## soul5, Heme-binding protein 1, Danio rerio [F1QF69]

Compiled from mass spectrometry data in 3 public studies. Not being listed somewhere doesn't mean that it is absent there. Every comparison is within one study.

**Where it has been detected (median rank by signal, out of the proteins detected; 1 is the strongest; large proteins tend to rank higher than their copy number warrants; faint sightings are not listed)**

• larva; no. 1100 of 6000 (1 study)
• gastrointestinal tract; no. 730 of 1700 (1 study)
• sperm; no. 2400 of 4700 (1 study)